Title: Soluble proteins of Helicobacter pylori grown at neutral pH (rows 1–182 of 731)

Helicobacter pylori was cultured in vitro at pH 7, and the bacteria were broken by sonication. The lysate was ultracentrifuged, and the supernatant was kept as a soluble fraction that should hold cytoplasmic and periplasmic proteins. These neutral-pH cultures served as the reference condition in a study of how the ArsRS two-component system controls the response to acid.

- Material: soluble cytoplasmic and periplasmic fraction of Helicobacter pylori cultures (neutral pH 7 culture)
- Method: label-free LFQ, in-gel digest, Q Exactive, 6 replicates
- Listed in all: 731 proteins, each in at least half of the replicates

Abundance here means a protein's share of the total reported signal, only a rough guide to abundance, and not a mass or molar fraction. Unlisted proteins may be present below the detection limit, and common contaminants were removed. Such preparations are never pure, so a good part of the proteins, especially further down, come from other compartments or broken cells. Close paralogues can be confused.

- HP0010 (chaperone and heat shock protein (groEL) {Helicobacter pylori 26695})	72000 ppm
- HP0696 (N-methylhydantoinase {Helicobacter pylori 26695})	72000 ppm
- HP0695 (hydantoin utilization protein A (hyuA) {Helicobacter pylori 26695})	60000 ppm
- HP1205 (translation elongation factor EF-Tu (tufB) {Helicobacter pylori 26695})	51000 ppm
- HP0072 (urease beta subunit (urea amidohydrolase) (ureB) {Helicobacter pylori 26695})	45000 ppm
- HP1563 (alkyl hydroperoxide reductase (tsaA) {Helicobacter pylori 26695})	35000 ppm
- HP0073 (urease, alpha subunit (ureA) [3.5.1.5] {Helicobacter pylori 26695})	29000 ppm
- HP0570 (aminopeptidase a-i (pepA) {Helicobacter pylori 26695})	24000 ppm
- HP0027 (isocitrate dehydrogenase (icd) [1.1.1.42] {Helicobacter pylori 26695})	21000 ppm
- HP1195 (translation elongation factor EF-G (fusA) {Helicobacter pylori 26695})	18000 ppm
- HP0779 (aconitase B (acnB) [4.2.1.3] {Helicobacter pylori 26695})	15000 ppm
- HP1325 (fumarase (fumC) {Helicobacter pylori 26695})	14000 ppm
- HP0026 (citrate synthase (gltA) {Helicobacter pylori 26695})	14000 ppm
- HP0649 (aspartate ammonia-lyase (aspA) {Helicobacter pylori 26695})	13000 ppm
- HP0243 (neutrophil activating protein (napA) (bacterioferriti) {Helicobacter pylori 26695})	12000 ppm
- HP0294 (aliphatic amidase (aimE) {Helicobacter pylori 26695})	11000 ppm
- HP0512 (glutamine synthetase (glnA) {Helicobacter pylori 26695})	11000 ppm
- HP0825 (thioredoxin reductase (trxB) {Helicobacter pylori 26695})	10000 ppm
- HP0224 (peptide methionine sulfoxide reductase (msrA) [1.8.4.6] {Helicobacter pylori 26695})	9900 ppm
- HP0318 (conserved hypothetical protein {Helicobacter pylori 26695})	9700 ppm
- HP0389 (superoxide dismutase (sodB) {Helicobacter pylori 26695})	9500 ppm
- HP0589 (ferredoxin oxidoreductase, alpha subunit {Helicobacter pylori 26695})	8400 ppm
- HP0175 (cell binding factor 2 {Helicobacter pylori 26695})	8400 ppm
- HP1561 (iron(III) ABC transporter, periplasmic iron-binding protein (ceuE) {Helicobacter pylori 26695})	8000 ppm
- HP0109 (chaperone and heat shock protein 70 (dnaK) {Helicobacter pylori 26695})	8000 ppm
- HP1104 (cinnamyl-alcohol dehydrogenase ELI3-2 (cad) {Helicobacter pylori 26695})	7900 ppm
- HP0176 (fructose-bisphosphate aldolase (tsr) {Helicobacter pylori 26695})	7900 ppm
- HP0690 (acetyl coenzyme A acetyltransferase (thiolase) (fadA) {Helicobacter pylori 26695})	7100 ppm
- HP1555 (translation elongation factor EF-Ts (tsf) {Helicobacter pylori 26695})	6600 ppm
- HP0875 (catalase [1.11.1.6] {Helicobacter pylori 26695})	6400 ppm
- HP0310 (conserved hypothetical protein {Helicobacter pylori 26695})	6400 ppm
- HP1286 (conserved hypothetical secreted protein {Helicobacter pylori 26695})	6200 ppm
- HP1198 (DNA-directed RNA polymerase, beta and beta subunit (rpoBC) {Helicobacter pylori 26695})	6100 ppm
- HP1564 (outer membrane protein {Helicobacter pylori 26695})	5600 ppm
- HP0617 (aspartyl-tRNA synthetase (aspS) [6.1.1.12] {Helicobacter pylori 26695})	5400 ppm
- HP1110 (pyruvate ferredoxin oxidoreductase, alpha subunit {Helicobacter pylori 26695})	5400 ppm
- HP1134 (ATP synthase F1, subunit alpha (atpA) {Helicobacter pylori 26695})	5400 ppm
- HP1037 (conserved hypothetical protein {Helicobacter pylori 26695})	5200 ppm
- HP0500 (DNA polymerase III beta-subunit (dnaN) {Helicobacter pylori 26695})	4800 ppm
- HP1422 (isoleucyl-tRNA synthetase (ileS) [6.1.1.5] {Helicobacter pylori 26695})	4800 ppm
- HP0829 (inosine-5-monophosphate dehydrogenase (guaB) {Helicobacter pylori 26695})	4600 ppm
- HP1132 (ATP synthase F1, subunit beta (atpD) {Helicobacter pylori 26695})	4600 ppm
- HP1398 (L-alanine dehydrogenase, putative (ald) {Helicobacter pylori 26695})	4400 ppm
- HP0480 (GTP-binding protein, fusA-homolog (yihK) {Helicobacter pylori 26695})	3800 ppm
- HP0590 (ferredoxin oxidoreductase, beta subunit {Helicobacter pylori 26695})	3800 ppm
- HP0599 (hemolysin secretion protein precursor (hylB) {Helicobacter pylori 26695})	3700 ppm
- HP0680 (ribonucleoside-diphosphate reductase 1 alpha subunit (nrdA) {Helicobacter pylori 26695})	3600 ppm
- HP0390 (adhesin-thiol peroxidase (tagD) {Helicobacter pylori 26695})	3600 ppm
- HP0604 (uroporphyrinogen decarboxylase (hemE) {Helicobacter pylori 26695})	3500 ppm
- HP0470 (oligoendopeptidase F (pepF) {Helicobacter pylori 26695})	3500 ppm
- HP0954 (oxygen-insensitive NAD(P)H nitroreductase {Helicobacter pylori 26695})	3500 ppm
- HP0558 (beta ketoacyl-acyl carrier protein synthase II (fabF) {Helicobacter pylori 26695})	3400 ppm
- HP0011 (co-chaperone (groES) {Helicobacter pylori 26695})	3300 ppm
- HP1562 (iron(III) ABC transporter, periplasmic iron-binding protein (ceuE) {Helicobacter pylori 26695})	3300 ppm
- HP0264 (ATP-dependent protease binding subunit (clpB) {Helicobacter pylori 26695})	3200 ppm
- HP0197 (S-adenosylmethionine synthetase 2 (metX) {Helicobacter pylori 26695})	3200 ppm
- HP1038 (3-dehydroquinase type II (aroQ) {Helicobacter pylori 26695})	3200 ppm
- HP0210 (chaperone and heat shock protein C62.5 (htpG) {Helicobacter pylori 26695})	3000 ppm
- HP1161 (flavodoxin (fldA) {Helicobacter pylori 26695})	3000 ppm
- HP0561 (3-ketoacyl-acyl carrier protein reductase (fabG) {Helicobacter pylori 26695})	2900 ppm
- HP1399 (arginase (rocF) {Helicobacter pylori 26695})	2900 ppm
- HP0891 (conserved hypothetical protein {Helicobacter pylori 26695})	2900 ppm
- HP0380 (glutamate dehydrogenase (gdhA) {Helicobacter pylori 26695})	2900 ppm
- HP1547 (leucyl-tRNA synthetase (leuS) [6.1.1.4] {Helicobacter pylori 26695})	2800 ppm
- HP0672 (solute-binding signature and mitochondrial signature protein (aspB) {Helicobacter pylori 26695})	2800 ppm
- HP0630 (modulator of drug activity (mda66) {Helicobacter pylori 26695})	2800 ppm
- HP0824 (thioredoxin (trxA) {Helicobacter pylori 26695})	2800 ppm
- HP1164 (thioredoxin reductase (trxB) {Helicobacter pylori 26695})	2700 ppm
- HP0056 (delta-1-pyrroline-5-carboxylate dehydrogenase {Helicobacter pylori 26695})	2600 ppm
- HP1293 (DNA-directed RNA polymerase, alpha subunit (rpoA) {Helicobacter pylori 26695})	2500 ppm
- HP1100 (6-phosphogluconate dehydratase {Helicobacter pylori 26695})	2400 ppm
- HP0154 (enolase (eno) {Helicobacter pylori 26695})	2400 ppm
- HP0399 (ribosomal protein S1 (rpsA) {Helicobacter pylori 26695})	2400 ppm
- HP0397 (phosphoglycerate dehydrogenase (serA) {Helicobacter pylori 26695})	2400 ppm
- HP1111 (pyruvate ferredoxin oxidoreductase, beta subunit {Helicobacter pylori 26695})	2300 ppm
- HP0183 (serine hydroxymethyltransferase (glyA) {Helicobacter pylori 26695})	2300 ppm
- HP0322 (poly E-rich protein {Helicobacter pylori 26695})	2100 ppm
- HP1582 (pyridoxal phosphate biosynthetic protein J (pdxJ) {Helicobacter pylori 26695})	2100 ppm
- HP0221 (nifU-like protein {Helicobacter pylori 26695})	2100 ppm
- HP0195 (enoyl-(acyl-carrier-protein) reductase (NADH) (fabI) {Helicobacter pylori 26695})	2100 ppm
- HP0192 (fumarate reductase, flavoprotein subunit (frdA) {Helicobacter pylori 26695})	2100 ppm
- HP1125 (peptidoglycan associated lipoprotein precursor (omp18) {Helicobacter pylori 26695})	2100 ppm
- HP0305 (hypothetical protein {Helicobacter pylori 26695})	2000 ppm
- HP0691 (3-oxoadipate coA-transferase subunit A (yxjD) {Helicobacter pylori 26695})	2000 ppm
- HP0795 (trigger factor (tig) {Helicobacter pylori 26695})	2000 ppm
- HP0090 (malonyl coenzyme A-acyl carrier protein transacylase (fabD) [2.3.1.39] {Helicobacter pylori 26695})	2000 ppm
- HP0220 (synthesis of)	2000 ppm
- HP0096 (phosphoglycerate dehydrogenase {Helicobacter pylori 26695})	2000 ppm
- HP1588 (conserved hypothetical protein {Helicobacter pylori 26695})	1900 ppm
- HP1316 (ribosomal protein L2 (rplB) {Helicobacter pylori 26695})	1900 ppm
- HP0003 (3-deoxy-d-manno-octulosonic acid 8-phosphate synthetase (kdsA) {Helicobacter pylori 26695})	1800 ppm
- HP0958 (hypothetical protein {Helicobacter pylori 26695})	1800 ppm
- HP1468 (branched-chain-amino-acid aminotransferase (ilvE) {Helicobacter pylori 26695})	1800 ppm
- HP1294 (ribosomal protein S4 (rpsD) {Helicobacter pylori 26695})	1800 ppm
- HP0231 (hypothetical protein {Helicobacter pylori 26695})	1700 ppm
- HP0550 (transcription termination factor Rho (rho) {Helicobacter pylori 26695})	1700 ppm
- HP0370 (biotin carboxylase (accC) {Helicobacter pylori 26695})	1700 ppm
- HP1507 (conserved hypothetical ATP-binding protein {Helicobacter pylori 26695})	1600 ppm
- HP0298 (dipeptide ABC transporter, periplasmic dipeptide-binding protein (dppA) {Helicobacter pylori 26695})	1600 ppm
- HP0697 (hypothetical protein {Helicobacter pylori 26695})	1600 ppm
- HP0153 (recombinase (recA) {Helicobacter pylori 26695})	1600 ppm
- HP0177 (translation elongation factor EF-P (efp) {Helicobacter pylori 26695})	1500 ppm
- HP0626 (tetrahydrodipicolinate N-succinyltransferase (dapD) {Helicobacter pylori 26695})	1500 ppm
- HP0098 (threonine synthase (thrC) [4.2.99.2] {Helicobacter pylori 26695})	1500 ppm
- HP0900 (hydrogenase expression-formation protein (hypB) {Helicobacter pylori 26695})	1500 ppm
- HP0267 (chlorohydrolase {Helicobacter pylori 26695})	1500 ppm
- HP0306 (glutamate-1-semialdehyde 2,1-aminomutase (hemL) {Helicobacter pylori 26695})	1500 ppm
- HP1186 (carbonic anhydrase {Helicobacter pylori 26695})	1400 ppm
- HP0402 (phenylalanyl-tRNA synthetase, beta subunit (pheT) [6.1.1.20] {Helicobacter pylori 26695})	1400 ppm
- HP1045 (acetyl-CoA synthetase (acoE) {Helicobacter pylori 26695})	1300 ppm
- HP1385 (fructose-1,6-bisphosphatase {Helicobacter pylori 26695})	1300 ppm
- HP0658 (Glu-tRNA(Gln) amidotransferase, subunit B (gatB) {Helicobacter pylori 26695})	1200 ppm
- HP1375 (UDP-N-acetylglucosamine acyltransferase (lpxA) {Helicobacter pylori 26695})	1200 ppm
- HP1454 (hypothetical protein {Helicobacter pylori 26695})	1200 ppm
- HP0832 (spermidine synthase (speE) {Helicobacter pylori 26695})	1200 ppm
- HP1108 (pyruvate ferredoxin oxidoreductase, gamma subunit {Helicobacter pylori 26695})	1200 ppm
- HP1153 (valyl-tRNA synthetase (valS) [6.1.1.9] {Helicobacter pylori 26695})	1200 ppm
- HP0422 (arginine decarboxylase (speA) {Helicobacter pylori 26695})	1200 ppm
- HP0657 (processing protease (ymxG) {Helicobacter pylori 26695})	1200 ppm
- HP1213 (polynucleotide phosphorylase (pnp) {Helicobacter pylori 26695})	1200 ppm
- HP0485 (catalase-like protein {Helicobacter pylori 26695})	1200 ppm
- HP1480 (seryl-tRNA synthetase (serS) [6.1.1.11] {Helicobacter pylori 26695})	1200 ppm
- HP0859 (ADP-L-glycero-D-mannoheptose-6-epimerase (rfaD) {Helicobacter pylori 26695})	1100 ppm
- HP1201 (ribosomal protein L1 (rplA) {Helicobacter pylori 26695})	1100 ppm
- HP0121 (phosphoenolpyruvate synthase (ppsA) {Helicobacter pylori 26695})	1100 ppm
- HP0410 (putative neuraminyllactose-binding hemagglutinin homolog (hpaA) {Helicobacter pylori 26695})	1100 ppm
- HP1313 (ribosomal protein S3 (rpsC) {Helicobacter pylori 26695})	1100 ppm
- HP1318 (ribosomal protein L4 (rplD) {Helicobacter pylori 26695})	1100 ppm
- HP0516 (heat shock protein (hslU) ORF1 {Helicobacter pylori 26695})	1100 ppm
- HP1098 (conserved hypothetical secreted protein {Helicobacter pylori 26695})	1100 ppm
- HP0887 (vacuolating cytotoxin {Helicobacter pylori 26695})	1000 ppm
- HP0804 (GTP cyclohydrolase II-3,4-dihydroxy-2-butanone 4-phosphate synthase (ribAB) [3.5.4.25] {Helicobacter pylori 26695})	1000 ppm
- HP1197 (ribosomal protein S12 (rpsL) {Helicobacter pylori 26695})	1000 ppm
- HP1496 (general stress protein (ctc) {Helicobacter pylori 26695})	1000 ppm
- HP1495 (transaldolase (tal) {Helicobacter pylori 26695})	990 ppm
- HP1246 (ribosomal protein S6 (rpsF) {Helicobacter pylori 26695})	980 ppm
- HP1118 (gamma-glutamyltranspeptidase (ggt) [2.3.2.2] {Helicobacter pylori 26695})	980 ppm
- HP0123 (threonyl-tRNA synthetase (thrS) [6.1.1.3] {Helicobacter pylori 26695})	970 ppm
- HP0653 (nonheme iron-containing ferritin (pfr) {Helicobacter pylori 26695})	960 ppm
- HP0319 (arginyl-tRNA synthetase (argS) [6.1.1.19] {Helicobacter pylori 26695})	940 ppm
- HP1238 (aliphatic amidase (aimE) {Helicobacter pylori 26695})	940 ppm
- HP0409 (GMP synthase (guaA) {Helicobacter pylori 26695})	940 ppm
- HP1133 (ATP synthase F1, subunit gamma (atpG) {Helicobacter pylori 26695})	920 ppm
- HP0417 (methionyl-tRNA synthetase (metS) [6.1.1.10] {Helicobacter pylori 26695})	920 ppm
- HP1554 (ribosomal protein S2 (rpsB) {Helicobacter pylori 26695})	910 ppm
- HP0692 (3-oxoadipate coA-transferase subunit B (yxjE) {Helicobacter pylori 26695})	900 ppm
- HP0974 (phosphoglycerate mutase (pgm) {Helicobacter pylori 26695})	900 ppm
- HP0067 (urease accessory protein (ureH) {Helicobacter pylori 26695})	900 ppm
- HP0830 (Glu-tRNA(Gln) amidotransferase, subunit A (gatA) {Helicobacter pylori 26695})	880 ppm
- HP1304 (ribosomal protein L6 (rplF) {Helicobacter pylori 26695})	860 ppm
- HP1275 (phosphomannomutase (algC) {Helicobacter pylori 26695})	850 ppm
- HP1285 (conserved hypothetical protein {Helicobacter pylori 26695})	850 ppm
- HP1012 (protease (pqqE) {Helicobacter pylori 26695})	850 ppm
- HP0086 (conserved hypothetical protein {Helicobacter pylori 26695})	850 ppm
- HP0202 (beta-ketoacyl-acyl carrier protein synthase III (fabH) {Helicobacter pylori 26695})	840 ppm
- HP1088 (transketolase A (tktA) [2.2.1.1] {Helicobacter pylori 26695})	830 ppm
- HP1013 (dihydrodipicolinate synthetase (dapA) {Helicobacter pylori 26695})	820 ppm
- HP0547 (cag pathogenicity island protein (cag26) {Helicobacter pylori 26695})	800 ppm
- HP0721 (hypothetical protein {Helicobacter pylori 26695})	780 ppm
- HP0886 (cysteinyl-tRNA synthetase (cysS) [6.1.1.16] {Helicobacter pylori 26695})	760 ppm
- HP0106 (cystathionine gamma-synthase (metB) {Helicobacter pylori 26695})	760 ppm
- HP0104 (2,3-cyclic-nucleotide 2-phosphodiesterase (cpdB) {Helicobacter pylori 26695})	750 ppm
- HP0723 (L-asparaginase II (ansB) {Helicobacter pylori 26695})	740 ppm
- HP1196 (ribosomal protein S7 (rpsG) {Helicobacter pylori 26695})	730 ppm
- HP1319 (ribosomal protein L3 (rplC) {Helicobacter pylori 26695})	730 ppm
- HP0194 (triosephosphate isomerase (tpi) {Helicobacter pylori 26695})	730 ppm
- HP1218 (glycinamide ribonucleotide synthetase (purD) {Helicobacter pylori 26695})	720 ppm
- HP0643 (glutamyl-tRNA synthetase (gltX-2) [6.1.1.17] {Helicobacter pylori 26695})	710 ppm
- HP0330 (ketol-acid reductoisomerase (ilvC) [1.1.1.86] {Helicobacter pylori 26695})	710 ppm
- HP0736 (phosphoserine aminotransferase (serC) {Helicobacter pylori 26695})	710 ppm
- HP0233 (conserved hypothetical protein {Helicobacter pylori 26695})	700 ppm
- HP0182 (lysyl-tRNA synthetase (lysS) [6.1.1.6] {Helicobacter pylori 26695})	700 ppm
- HP0620 (inorganic pyrophosphatase (ppa) {Helicobacter pylori 26695})	690 ppm
- HP1458 (thioredoxin {Helicobacter pylori 26695})	690 ppm
- HP1189 (aspartate-semialdehyde dehydrogenase (asd) {Helicobacter pylori 26695})	680 ppm
- HP1346 (glyceraldehyde-3-phosphate dehydrogenase (gap) {Helicobacter pylori 26695})	680 ppm
- HP0854 (GMP reductase (guaC) {Helicobacter pylori 26695})	680 ppm
- HP0930 (stationary-phase survival protein (surE) {Helicobacter pylori 26695})	660 ppm
- HP1494 (UDP-MurNac-tripeptide synthetase (murE) {Helicobacter pylori 26695})	640 ppm
- HP0777 (uridine 5-monophosphate (UMP) kinase (pyrH) {Helicobacter pylori 26695})	630 ppm
- HP0212 (succinyl-diaminopimelate desuccinylase (dapE) {Helicobacter pylori 26695})	620 ppm
- HP0701 (DNA gyrase, sub A (gyrA) {Helicobacter pylori 26695})	620 ppm

The chaperone GroEL, elongation factor EF-Tu and the two urease subunits (UreA and UreB) are among the most abundant proteins. Urease makes ammonia from urea and is central to how H. pylori survives in the stomach. The hydantoin-utilization enzymes and several citric acid cycle enzymes (aconitase, isocitrate dehydrogenase, citrate synthase, fumarase) also rank high.